== Proteins in mitochondria immunopurified from human cells infected with Toxoplasma gondii (rows 1–232 of 5122) ==

Cultured human cells were infected with wild-type Toxoplasma gondii, and their mitochondria were then captured by immunoprecipitation and the proteins quantified with isobaric tags. Toxoplasma lives inside a parasitophorous vacuole whose membrane tethers host mitochondria through the parasite effector MAF1, and infection remodels the host outer mitochondrial membrane.

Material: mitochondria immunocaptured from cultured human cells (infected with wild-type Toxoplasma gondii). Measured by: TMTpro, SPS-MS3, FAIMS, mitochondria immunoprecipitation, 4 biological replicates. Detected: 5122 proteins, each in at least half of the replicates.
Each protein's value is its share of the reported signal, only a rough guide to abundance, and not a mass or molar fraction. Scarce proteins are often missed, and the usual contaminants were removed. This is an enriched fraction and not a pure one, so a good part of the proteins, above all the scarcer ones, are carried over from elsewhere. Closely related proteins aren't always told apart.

{"gene": "HSPD1", "matched_species": "Homo sapiens", "amount (%)": 2.5, "known_location": "mitochondrion"}
{"gene": "CPS1", "matched_species": "Homo sapiens", "amount (%)": 1.7, "known_location": "mitochondrion and nucleus"}
{"gene": "HSPA9", "matched_species": "Homo sapiens", "amount (%)": 1.5, "known_location": "mitochondrion and nucleus"}
{"gene": "ATP5F1A", "matched_species": "Homo sapiens", "amount (%)": 1.1, "known_location": "mitochondrion and cell membrane"}
{"gene": "HSPE1", "matched_species": "Homo sapiens", "amount (%)": 1.1, "known_location": "mitochondrion"}
{"gene": "VIM", "matched_species": "Homo sapiens", "amount (%)": 0.9, "known_location": "cytoplasm and cytoskeleton"}
{"gene": "PLEC", "matched_species": "Homo sapiens", "amount (%)": 0.87, "known_location": "cytoplasm and cytoskeleton"}
{"gene": "ATP5F1B", "matched_species": "Homo sapiens", "amount (%)": 0.72, "known_location": "mitochondrion"}
{"gene": "RPS7", "matched_species": "Homo sapiens", "amount (%)": 0.7, "known_location": "cytoplasm and cytoskeleton"}
{"gene": "MDH2", "matched_species": "Homo sapiens", "amount (%)": 0.65, "known_location": "mitochondrion"}
{"gene": "LRPPRC", "matched_species": "Homo sapiens", "amount (%)": 0.63, "known_location": "mitochondrion and nucleus"}
{"gene": "IMMT", "matched_species": "Homo sapiens", "amount (%)": 0.59, "known_location": "mitochondrion"}
{"gene": "ETFB", "matched_species": "Homo sapiens", "amount (%)": 0.58, "known_location": "mitochondrion"}
{"gene": "TUFM", "matched_species": "Homo sapiens", "amount (%)": 0.57, "known_location": "mitochondrion"}
{"gene": "RPL23", "matched_species": "Homo sapiens", "amount (%)": 0.56, "known_location": "cytoplasm"}
{"gene": "AK2", "matched_species": "Homo sapiens", "amount (%)": 0.53, "known_location": "mitochondrion"}
{"gene": "RPS19", "matched_species": "Homo sapiens", "amount (%)": 0.53, "known_location": "cytoplasm and nucleus"}
{"gene": "TCOF1", "matched_species": "Homo sapiens", "amount (%)": 0.52, "known_location": "nucleus and nucleolus"}
{"gene": "VDAC1", "matched_species": "Homo sapiens", "amount (%)": 0.48, "known_location": "mitochondrion and cell membrane"}
{"gene": "HSPA5", "matched_species": "Homo sapiens", "amount (%)": 0.46, "known_location": "endoplasmic reticulum and melanosome"}
{"gene": "HSPA8", "matched_species": "Homo sapiens", "amount (%)": 0.46, "known_location": "cytoplasm and melanosome"}
{"gene": "B4DLN1", "matched_species": "Homo sapiens", "amount (%)": 0.42, "known_location": ""}
{"gene": "NNT", "matched_species": "Homo sapiens", "amount (%)": 0.4, "known_location": "mitochondrion"}
{"gene": "OXCT1", "matched_species": "Homo sapiens", "amount (%)": 0.39, "known_location": "mitochondrion"}
{"gene": "PPIA", "matched_species": "Homo sapiens", "amount (%)": 0.39, "known_location": "cytoplasm and secreted"}
{"gene": "ATP5PO", "matched_species": "Homo sapiens", "amount (%)": 0.39, "known_location": "mitochondrion"}
{"gene": "NDUFA8", "matched_species": "Homo sapiens", "amount (%)": 0.38, "known_location": "mitochondrion"}
{"gene": "ACTB", "matched_species": "Homo sapiens", "amount (%)": 0.37, "known_location": "cytoplasm and cytoskeleton"}
{"gene": "PHB2", "matched_species": "Homo sapiens", "amount (%)": 0.37, "known_location": "mitochondrion and cytoplasm"}
{"gene": "FH", "matched_species": "Homo sapiens", "amount (%)": 0.37, "known_location": "mitochondrion and cytoplasm"}
{"gene": "LONP1", "matched_species": "Homo sapiens", "amount (%)": 0.36, "known_location": "mitochondrion"}
{"gene": "SART1", "matched_species": "Homo sapiens", "amount (%)": 0.35, "known_location": "nucleus"}
{"gene": "MAP7D3", "matched_species": "Homo sapiens", "amount (%)": 0.35, "known_location": "cytoplasm and cytoskeleton"}
{"gene": "MYH9", "matched_species": "Homo sapiens", "amount (%)": 0.34, "known_location": "cytoplasm and cytoskeleton"}
{"gene": "DLD", "matched_species": "Homo sapiens", "amount (%)": 0.33, "known_location": "mitochondrion and nucleus"}
{"gene": "ATAD3A", "matched_species": "Homo sapiens", "amount (%)": 0.32, "known_location": "mitochondrion"}
{"gene": "RPS17", "matched_species": "Homo sapiens", "amount (%)": 0.32, "known_location": "cytoplasm and nucleus"}
{"gene": "HSP90B1", "matched_species": "Homo sapiens", "amount (%)": 0.32, "known_location": "endoplasmic reticulum and sarcoplasmic reticulum lumen"}
{"gene": "RPL38", "matched_species": "Homo sapiens", "amount (%)": 0.32, "known_location": "cytoplasm"}
{"gene": "CHCHD3", "matched_species": "Homo sapiens", "amount (%)": 0.32, "known_location": "mitochondrion and cytoplasm"}
{"gene": "PC", "matched_species": "Homo sapiens", "amount (%)": 0.32, "known_location": "mitochondrion"}
{"gene": "PHB1", "matched_species": "Homo sapiens", "amount (%)": 0.31, "known_location": "mitochondrion and nucleus"}
{"gene": "SCP2", "matched_species": "Homo sapiens", "amount (%)": 0.31, "known_location": "peroxisome and cytoplasm"}
{"gene": "AIFM1", "matched_species": "Homo sapiens", "amount (%)": 0.31, "known_location": "mitochondrion and cytoplasm"}
{"gene": "PMPCA", "matched_species": "Homo sapiens", "amount (%)": 0.3, "known_location": "mitochondrion"}
{"gene": "PNPT1", "matched_species": "Homo sapiens", "amount (%)": 0.3, "known_location": "cytoplasm and mitochondrion"}
{"gene": "RPL37A", "matched_species": "Homo sapiens", "amount (%)": 0.29, "known_location": "cytoplasm"}
{"gene": "RPS10", "matched_species": "Homo sapiens", "amount (%)": 0.29, "known_location": "cytoplasm and nucleus"}
{"gene": "KTN1", "matched_species": "Homo sapiens", "amount (%)": 0.28, "known_location": "endoplasmic reticulum"}
{"gene": "MAP7", "matched_species": "Homo sapiens", "amount (%)": 0.28, "known_location": "cytoplasm and perinuclear region"}
{"gene": "PRDX3", "matched_species": "Homo sapiens", "amount (%)": 0.27, "known_location": "mitochondrion and cytoplasm"}
{"gene": "GOLGA2", "matched_species": "Homo sapiens", "amount (%)": 0.27, "known_location": "Golgi and endoplasmic reticulum"}
{"gene": "PDIA4", "matched_species": "Homo sapiens", "amount (%)": 0.27, "known_location": "endoplasmic reticulum and melanosome"}
{"gene": "MRPL11", "matched_species": "Homo sapiens", "amount (%)": 0.27, "known_location": "mitochondrion"}
{"gene": "RRBP1", "matched_species": "Homo sapiens", "amount (%)": 0.26, "known_location": "endoplasmic reticulum"}
{"gene": "GLUD1/GLUD2", "matched_species": "Homo sapiens", "amount (%)": 0.26, "known_location": "mitochondrion and endoplasmic reticulum"}
{"gene": "SLC3A2", "matched_species": "Homo sapiens", "amount (%)": 0.26, "known_location": "apical cell membrane and cell membrane"}
{"gene": "SSBP1", "matched_species": "Homo sapiens", "amount (%)": 0.25, "known_location": "mitochondrion"}
{"gene": "ATP5PD", "matched_species": "Homo sapiens", "amount (%)": 0.25, "known_location": "mitochondrion"}
{"gene": "ALDH18A1", "matched_species": "Homo sapiens", "amount (%)": 0.25, "known_location": "mitochondrion"}
{"gene": "PPIF", "matched_species": "Homo sapiens", "amount (%)": 0.24, "known_location": "mitochondrion"}
{"gene": "ECHS1", "matched_species": "Homo sapiens", "amount (%)": 0.24, "known_location": "mitochondrion"}
{"gene": "H2BC15", "matched_species": "Homo sapiens", "amount (%)": 0.24, "known_location": "nucleus and chromosome"}
{"gene": "LAP3", "matched_species": "Homo sapiens", "amount (%)": 0.23, "known_location": "cytoplasm"}
{"gene": "VDAC2", "matched_species": "Homo sapiens", "amount (%)": 0.23, "known_location": "mitochondrion and membrane"}
{"gene": "UQCRC2", "matched_species": "Homo sapiens", "amount (%)": 0.23, "known_location": "mitochondrion"}
{"gene": "SLIRP", "matched_species": "Homo sapiens", "amount (%)": 0.23, "known_location": "mitochondrion and nucleus"}
{"gene": "TRAP1", "matched_species": "Homo sapiens", "amount (%)": 0.22, "known_location": "mitochondrion"}
{"gene": "PDIA3", "matched_species": "Homo sapiens", "amount (%)": 0.22, "known_location": "endoplasmic reticulum and melanosome"}
{"gene": "H4C1", "matched_species": "Homo sapiens", "amount (%)": 0.22, "known_location": "nucleus and chromosome"}
{"gene": "P4HB", "matched_species": "Homo sapiens", "amount (%)": 0.22, "known_location": "endoplasmic reticulum and melanosome"}
{"gene": "TFAM", "matched_species": "Homo sapiens", "amount (%)": 0.22, "known_location": "mitochondrion"}
{"gene": "H1-2", "matched_species": "Homo sapiens", "amount (%)": 0.22, "known_location": "nucleus and chromosome"}
{"gene": "SLC25A5", "matched_species": "Homo sapiens", "amount (%)": 0.22, "known_location": "mitochondrion and membrane"}
{"gene": "RPS25", "matched_species": "Homo sapiens", "amount (%)": 0.22, "known_location": "cytoplasm"}
{"gene": "MTHFD1L", "matched_species": "Homo sapiens", "amount (%)": 0.21, "known_location": "mitochondrion"}
{"gene": "DLST", "matched_species": "Homo sapiens", "amount (%)": 0.21, "known_location": "mitochondrion and nucleus"}
{"gene": "ACADM", "matched_species": "Homo sapiens", "amount (%)": 0.21, "known_location": "mitochondrion"}
{"gene": "RPS18", "matched_species": "Homo sapiens", "amount (%)": 0.21, "known_location": "cytoplasm"}
{"gene": "DDX23", "matched_species": "Homo sapiens", "amount (%)": 0.21, "known_location": "nucleus and chromosome"}
{"gene": "CS", "matched_species": "Homo sapiens", "amount (%)": 0.21, "known_location": "mitochondrion"}
{"gene": "PABPC1", "matched_species": "Homo sapiens", "amount (%)": 0.2, "known_location": "cytoplasm and stress granule"}
{"gene": "ACAT1", "matched_species": "Homo sapiens", "amount (%)": 0.2, "known_location": "mitochondrion"}
{"gene": "CKAP4", "matched_species": "Homo sapiens", "amount (%)": 0.2, "known_location": "endoplasmic reticulum and cell membrane"}
{"gene": "COX5A", "matched_species": "Homo sapiens", "amount (%)": 0.2, "known_location": "mitochondrion"}
{"gene": "PRDX5", "matched_species": "Homo sapiens", "amount (%)": 0.2, "known_location": "mitochondrion and cytoplasm"}
{"gene": "RPL31", "matched_species": "Homo sapiens", "amount (%)": 0.2, "known_location": "cytoplasm"}
{"gene": "ACO2", "matched_species": "Homo sapiens", "amount (%)": 0.19, "known_location": "mitochondrion"}
{"gene": "SUCLG2", "matched_species": "Homo sapiens", "amount (%)": 0.19, "known_location": "mitochondrion"}
{"gene": "TGGT1_264660", "matched_species": "Toxoplasma gondii", "amount (%)": 0.19, "known_location": ""}
{"gene": "TGGT1_231080", "matched_species": "Toxoplasma gondii", "amount (%)": 0.19, "known_location": ""}
{"gene": "CLPB", "matched_species": "Homo sapiens", "amount (%)": 0.19, "known_location": "mitochondrion"}
{"gene": "CLPX", "matched_species": "Homo sapiens", "amount (%)": 0.19, "known_location": "mitochondrion"}
{"gene": "ALDOA", "matched_species": "Homo sapiens", "amount (%)": 0.19, "known_location": "cytoplasm and myofibril"}
{"gene": "SHMT2", "matched_species": "Homo sapiens", "amount (%)": 0.19, "known_location": "mitochondrion and cytoplasm"}
{"gene": "SDHA", "matched_species": "Homo sapiens", "amount (%)": 0.19, "known_location": "mitochondrion"}
{"gene": "AFG3L2", "matched_species": "Homo sapiens", "amount (%)": 0.18, "known_location": "mitochondrion"}
{"gene": "KRT8", "matched_species": "Homo sapiens", "amount (%)": 0.18, "known_location": "cytoplasm and nucleus"}
{"gene": "RPS14", "matched_species": "Homo sapiens", "amount (%)": 0.18, "known_location": "cytoplasm and nucleus"}
{"gene": "TGGT1_288650", "matched_species": "Toxoplasma gondii", "amount (%)": 0.18, "known_location": ""}
{"gene": "TSR1", "matched_species": "Homo sapiens", "amount (%)": 0.18, "known_location": "nucleus and nucleolus"}
{"gene": "RPL23A", "matched_species": "Homo sapiens", "amount (%)": 0.18, "known_location": "cytoplasm and nucleus"}
{"gene": "MRPS31", "matched_species": "Homo sapiens", "amount (%)": 0.18, "known_location": "mitochondrion"}
{"gene": "ATP5F1D", "matched_species": "Homo sapiens", "amount (%)": 0.18, "known_location": "mitochondrion"}
{"gene": "IDH3A", "matched_species": "Homo sapiens", "amount (%)": 0.17, "known_location": "mitochondrion"}
{"gene": "MRPS5", "matched_species": "Homo sapiens", "amount (%)": 0.17, "known_location": "mitochondrion"}
{"gene": "ETFA", "matched_species": "Homo sapiens", "amount (%)": 0.17, "known_location": "mitochondrion"}
{"gene": "MTHFD2", "matched_species": "Homo sapiens", "amount (%)": 0.17, "known_location": "mitochondrion"}
{"gene": "TGGT1_263700", "matched_species": "Toxoplasma gondii", "amount (%)": 0.17, "known_location": ""}
{"gene": "UQCRB", "matched_species": "Homo sapiens", "amount (%)": 0.17, "known_location": "mitochondrion"}
{"gene": "NDUFS1", "matched_species": "Homo sapiens", "amount (%)": 0.17, "known_location": "mitochondrion"}
{"gene": "TGGT1_232710", "matched_species": "Toxoplasma gondii", "amount (%)": 0.17, "known_location": ""}
{"gene": "PDHX", "matched_species": "Homo sapiens", "amount (%)": 0.17, "known_location": "mitochondrion"}
{"gene": "ERLIN2", "matched_species": "Homo sapiens", "amount (%)": 0.17, "known_location": "endoplasmic reticulum"}
{"gene": "ACADVL", "matched_species": "Homo sapiens", "amount (%)": 0.17, "known_location": "mitochondrion"}
{"gene": "TIMM44", "matched_species": "Homo sapiens", "amount (%)": 0.16, "known_location": "mitochondrion"}
{"gene": "VCP", "matched_species": "Homo sapiens", "amount (%)": 0.16, "known_location": "cytoplasm and cytosol"}
{"gene": "TFRC", "matched_species": "Homo sapiens", "amount (%)": 0.16, "known_location": "cell membrane and melanosome"}
{"gene": "ALDH7A1", "matched_species": "Homo sapiens", "amount (%)": 0.16, "known_location": "cytoplasm and cytosol"}
{"gene": "TOP1", "matched_species": "Homo sapiens", "amount (%)": 0.16, "known_location": "nucleus and nucleolus"}
{"gene": "OPA1", "matched_species": "Homo sapiens", "amount (%)": 0.16, "known_location": ""}
{"gene": "MRPL43", "matched_species": "Homo sapiens", "amount (%)": 0.16, "known_location": ""}
{"gene": "FAM136A", "matched_species": "Homo sapiens", "amount (%)": 0.16, "known_location": ""}
{"gene": "RPS4X", "matched_species": "Homo sapiens", "amount (%)": 0.15, "known_location": "cytoplasm and nucleus"}
{"gene": "MRPS7", "matched_species": "Homo sapiens", "amount (%)": 0.15, "known_location": "mitochondrion"}
{"gene": "KRT7", "matched_species": "Homo sapiens", "amount (%)": 0.15, "known_location": "cytoplasm"}
{"gene": "NIPSNAP1", "matched_species": "Homo sapiens", "amount (%)": 0.15, "known_location": "mitochondrion"}
{"gene": "RPL11", "matched_species": "Homo sapiens", "amount (%)": 0.15, "known_location": "nucleus and nucleolus"}
{"gene": "RPS5", "matched_species": "Homo sapiens", "amount (%)": 0.15, "known_location": "cytoplasm and nucleus"}
{"gene": "HSPA1A/HSPA1B", "matched_species": "Homo sapiens", "amount (%)": 0.15, "known_location": "cytoplasm and nucleus"}
{"gene": "ACAA2", "matched_species": "Homo sapiens", "amount (%)": 0.15, "known_location": "mitochondrion"}
{"gene": "DDX5", "matched_species": "Homo sapiens", "amount (%)": 0.15, "known_location": "nucleus and nucleolus"}
{"gene": "SERPINH1", "matched_species": "Homo sapiens", "amount (%)": 0.15, "known_location": "endoplasmic reticulum"}
{"gene": "TGGT1_211680", "matched_species": "Toxoplasma gondii", "amount (%)": 0.15, "known_location": ""}
{"gene": "COX4I1", "matched_species": "Homo sapiens", "amount (%)": 0.14, "known_location": "mitochondrion"}
{"gene": "SFXN1", "matched_species": "Homo sapiens", "amount (%)": 0.14, "known_location": "mitochondrion"}
{"gene": "MRPL1", "matched_species": "Homo sapiens", "amount (%)": 0.14, "known_location": "mitochondrion"}
{"gene": "RPL9", "matched_species": "Homo sapiens", "amount (%)": 0.14, "known_location": "cytoplasm"}
{"gene": "AHNAK", "matched_species": "Homo sapiens", "amount (%)": 0.14, "known_location": "nucleus"}
{"gene": "AK4", "matched_species": "Homo sapiens", "amount (%)": 0.14, "known_location": "mitochondrion"}
{"gene": "VDAC3", "matched_species": "Homo sapiens", "amount (%)": 0.14, "known_location": "mitochondrion and membrane"}
{"gene": "CANX", "matched_species": "Homo sapiens", "amount (%)": 0.14, "known_location": "endoplasmic reticulum and mitochondrion"}
{"gene": "HADHA", "matched_species": "Homo sapiens", "amount (%)": 0.14, "known_location": "mitochondrion"}
{"gene": "NDUFB10", "matched_species": "Homo sapiens", "amount (%)": 0.13, "known_location": "mitochondrion"}
{"gene": "NDUFB6", "matched_species": "Homo sapiens", "amount (%)": 0.13, "known_location": "mitochondrion"}
{"gene": "YME1L1", "matched_species": "Homo sapiens", "amount (%)": 0.13, "known_location": "mitochondrion"}
{"gene": "DNAJC19", "matched_species": "Homo sapiens", "amount (%)": 0.13, "known_location": "mitochondrion"}
{"gene": "ATP5PF", "matched_species": "Homo sapiens", "amount (%)": 0.13, "known_location": "mitochondrion"}
{"gene": "ATP5F1E/ATP5F1EP2", "matched_species": "Homo sapiens", "amount (%)": 0.13, "known_location": "mitochondrion"}
{"gene": "C11orf98", "matched_species": "Homo sapiens", "amount (%)": 0.13, "known_location": ""}
{"gene": "TACO1", "matched_species": "Homo sapiens", "amount (%)": 0.13, "known_location": "mitochondrion"}
{"gene": "FRG1", "matched_species": "Homo sapiens", "amount (%)": 0.13, "known_location": "nucleus and cajal body"}
{"gene": "MRRF", "matched_species": "Homo sapiens", "amount (%)": 0.13, "known_location": "mitochondrion"}
{"gene": "ERP29", "matched_species": "Homo sapiens", "amount (%)": 0.13, "known_location": "endoplasmic reticulum and melanosome"}
{"gene": "PDHB", "matched_species": "Homo sapiens", "amount (%)": 0.13, "known_location": "mitochondrion"}
{"gene": "LARS2", "matched_species": "Homo sapiens", "amount (%)": 0.13, "known_location": "mitochondrion"}
{"gene": "CENPF", "matched_species": "Homo sapiens", "amount (%)": 0.13, "known_location": "cytoplasm and perinuclear region"}
{"gene": "ATP5F1C", "matched_species": "Homo sapiens", "amount (%)": 0.13, "known_location": "mitochondrion"}
{"gene": "ALDH1B1", "matched_species": "Homo sapiens", "amount (%)": 0.13, "known_location": "mitochondrion"}
{"gene": "TIMM10", "matched_species": "Homo sapiens", "amount (%)": 0.13, "known_location": "mitochondrion"}
{"gene": "HK2", "matched_species": "Homo sapiens", "amount (%)": 0.12, "known_location": "mitochondrion and cytoplasm"}
{"gene": "PARK7", "matched_species": "Homo sapiens", "amount (%)": 0.12, "known_location": "cell membrane and cytoplasm"}
{"gene": "RPL26", "matched_species": "Homo sapiens", "amount (%)": 0.12, "known_location": "cytoplasm"}
{"gene": "SLC25A24", "matched_species": "Homo sapiens", "amount (%)": 0.12, "known_location": "mitochondrion"}
{"gene": "COX5B", "matched_species": "Homo sapiens", "amount (%)": 0.12, "known_location": "mitochondrion"}
{"gene": "ECI2", "matched_species": "Homo sapiens", "amount (%)": 0.12, "known_location": "mitochondrion and peroxisome"}
{"gene": "TIMM8B", "matched_species": "Homo sapiens", "amount (%)": 0.12, "known_location": "mitochondrion"}
{"gene": "HMMR", "matched_species": "Homo sapiens", "amount (%)": 0.12, "known_location": "cell surface and cytoplasm"}
{"gene": "HSD17B4", "matched_species": "Homo sapiens", "amount (%)": 0.12, "known_location": "peroxisome"}
{"gene": "PDHA1", "matched_species": "Homo sapiens", "amount (%)": 0.12, "known_location": "mitochondrion"}
{"gene": "GOT2", "matched_species": "Homo sapiens", "amount (%)": 0.12, "known_location": "mitochondrion and cell membrane"}
{"gene": "DDX3X", "matched_species": "Homo sapiens", "amount (%)": 0.12, "known_location": "cell membrane and nucleus"}
{"gene": "NCL", "matched_species": "Homo sapiens", "amount (%)": 0.12, "known_location": "nucleus and nucleolus"}
{"gene": "TOMM40", "matched_species": "Homo sapiens", "amount (%)": 0.12, "known_location": "mitochondrion"}
{"gene": "PHF6", "matched_species": "Homo sapiens", "amount (%)": 0.12, "known_location": "nucleus and nucleolus"}
{"gene": "ACAA1", "matched_species": "Homo sapiens", "amount (%)": 0.11, "known_location": "peroxisome"}
{"gene": "GRPEL1", "matched_species": "Homo sapiens", "amount (%)": 0.11, "known_location": "mitochondrion"}
{"gene": "LMNB1", "matched_species": "Homo sapiens", "amount (%)": 0.11, "known_location": "nucleus"}
{"gene": "LETM1", "matched_species": "Homo sapiens", "amount (%)": 0.11, "known_location": "mitochondrion"}
{"gene": "MRPS23", "matched_species": "Homo sapiens", "amount (%)": 0.11, "known_location": "mitochondrion"}
{"gene": "OCIAD1", "matched_species": "Homo sapiens", "amount (%)": 0.11, "known_location": "endosome"}
{"gene": "NDUFA9", "matched_species": "Homo sapiens", "amount (%)": 0.11, "known_location": "mitochondrion"}
{"gene": "NUMA1", "matched_species": "Homo sapiens", "amount (%)": 0.11, "known_location": "nucleus and nucleoplasm"}
{"gene": "MCCC2", "matched_species": "Homo sapiens", "amount (%)": 0.11, "known_location": "mitochondrion"}
{"gene": "LYRM2", "matched_species": "Homo sapiens", "amount (%)": 0.11, "known_location": "mitochondrion"}
{"gene": "STOML2", "matched_species": "Homo sapiens", "amount (%)": 0.11, "known_location": "cell membrane and mitochondrion"}
{"gene": "PARP1", "matched_species": "Homo sapiens", "amount (%)": 0.11, "known_location": "chromosome and nucleus"}
{"gene": "COA7", "matched_species": "Homo sapiens", "amount (%)": 0.11, "known_location": "mitochondrion"}
{"gene": "TGGT1_305160", "matched_species": "Toxoplasma gondii", "amount (%)": 0.11, "known_location": ""}
{"gene": "MRPL2", "matched_species": "Homo sapiens", "amount (%)": 0.11, "known_location": "mitochondrion"}
{"gene": "TIMM8A", "matched_species": "Homo sapiens", "amount (%)": 0.11, "known_location": "mitochondrion"}
{"gene": "TOMM70", "matched_species": "Homo sapiens", "amount (%)": 0.11, "known_location": "mitochondrion"}
{"gene": "UTP14A", "matched_species": "Homo sapiens", "amount (%)": 0.11, "known_location": "nucleus and nucleolus"}
{"gene": "MPHOSPH10", "matched_species": "Homo sapiens", "amount (%)": 0.11, "known_location": "nucleus and nucleolus"}
{"gene": "H1-5", "matched_species": "Homo sapiens", "amount (%)": 0.11, "known_location": "nucleus and chromosome"}
{"gene": "LIMA1", "matched_species": "Homo sapiens", "amount (%)": 0.11, "known_location": "cytoplasm and cell junction"}
{"gene": "UQCRC1", "matched_species": "Homo sapiens", "amount (%)": 0.11, "known_location": "mitochondrion"}
{"gene": "FAM32A", "matched_species": "Homo sapiens", "amount (%)": 0.11, "known_location": "nucleus"}
{"gene": "C19orf53", "matched_species": "Homo sapiens", "amount (%)": 0.11, "known_location": ""}
{"gene": "RPS6", "matched_species": "Homo sapiens", "amount (%)": 0.11, "known_location": "cytoplasm and nucleus"}
{"gene": "FAU", "matched_species": "Homo sapiens", "amount (%)": 0.1, "known_location": "cytoplasm and nucleus"}
{"gene": "RIDA", "matched_species": "Homo sapiens", "amount (%)": 0.1, "known_location": "cytoplasm and nucleus"}
{"gene": "DECR1", "matched_species": "Homo sapiens", "amount (%)": 0.1, "known_location": "mitochondrion"}
{"gene": "CCDC124", "matched_species": "Homo sapiens", "amount (%)": 0.1, "known_location": "cytoplasm and cytoskeleton"}
{"gene": "RBBP6", "matched_species": "Homo sapiens", "amount (%)": 0.1, "known_location": "nucleus and nucleolus"}
{"gene": "AKAP9", "matched_species": "Homo sapiens", "amount (%)": 0.1, "known_location": "Golgi and cytoplasm"}
{"gene": "MRPS22", "matched_species": "Homo sapiens", "amount (%)": 0.1, "known_location": "mitochondrion"}
{"gene": "ATP5ME", "matched_species": "Homo sapiens", "amount (%)": 0.1, "known_location": "mitochondrion"}
{"gene": "TGGT1_207840", "matched_species": "Toxoplasma gondii", "amount (%)": 0.1, "known_location": ""}
{"gene": "PRPF19", "matched_species": "Homo sapiens", "amount (%)": 0.1, "known_location": "nucleus and nucleoplasm"}
{"gene": "HADHB", "matched_species": "Homo sapiens", "amount (%)": 0.1, "known_location": "mitochondrion and endoplasmic reticulum"}
{"gene": "PABPC4", "matched_species": "Homo sapiens", "amount (%)": 0.1, "known_location": "cytoplasm"}
{"gene": "ACOT13", "matched_species": "Homo sapiens", "amount (%)": 0.099, "known_location": "cytoplasm and cytosol"}
{"gene": "MRPL45", "matched_species": "Homo sapiens", "amount (%)": 0.099, "known_location": "mitochondrion"}
{"gene": "CDC5L", "matched_species": "Homo sapiens", "amount (%)": 0.098, "known_location": "nucleus and cytoplasm"}
{"gene": "TGGT1_243570", "matched_species": "Toxoplasma gondii", "amount (%)": 0.097, "known_location": ""}
{"gene": "AGPS", "matched_species": "Homo sapiens", "amount (%)": 0.097, "known_location": "peroxisome"}
{"gene": "RAB1A", "matched_species": "Homo sapiens", "amount (%)": 0.097, "known_location": "Golgi and endoplasmic reticulum"}
{"gene": "CYCS", "matched_species": "Homo sapiens", "amount (%)": 0.097, "known_location": "mitochondrion"}
{"gene": "MRPS25", "matched_species": "Homo sapiens", "amount (%)": 0.096, "known_location": "mitochondrion"}
{"gene": "PRKCSH", "matched_species": "Homo sapiens", "amount (%)": 0.096, "known_location": "endoplasmic reticulum"}
{"gene": "COX6C", "matched_species": "Homo sapiens", "amount (%)": 0.095, "known_location": "mitochondrion"}
{"gene": "SYNJ2BP", "matched_species": "Homo sapiens", "amount (%)": 0.095, "known_location": "mitochondrion"}
{"gene": "ACOT9", "matched_species": "Homo sapiens", "amount (%)": 0.095, "known_location": "mitochondrion"}
{"gene": "POLDIP2", "matched_species": "Homo sapiens", "amount (%)": 0.095, "known_location": "mitochondrion and nucleus"}
{"gene": "TIMM9", "matched_species": "Homo sapiens", "amount (%)": 0.094, "known_location": "mitochondrion"}
{"gene": "MRPL24", "matched_species": "Homo sapiens", "amount (%)": 0.094, "known_location": "mitochondrion"}
{"gene": "TGGT1_227620", "matched_species": "Toxoplasma gondii", "amount (%)": 0.092, "known_location": ""}
{"gene": "PTGES2", "matched_species": "Homo sapiens", "amount (%)": 0.092, "known_location": "Golgi and cytoplasm"}
{"gene": "MMUT", "matched_species": "Homo sapiens", "amount (%)": 0.092, "known_location": "mitochondrion and cytoplasm"}
{"gene": "TGGT1_239760", "matched_species": "Toxoplasma gondii", "amount (%)": 0.091, "known_location": ""}
{"gene": "TPI1", "matched_species": "Homo sapiens", "amount (%)": 0.091, "known_location": "cytoplasm"}

Host mitochondrial chaperones, ATP synthase and matrix enzymes dominate, and parasite proteins, such as a Toxoplasma ribosomal protein and a DnaJ-family chaperone, are also detected. Their presence is expected because host mitochondria are closely bound to the parasite vacuole, so parasite material co-purifies. Cytosolic ribosomal and cytoskeletal proteins are carried along as well.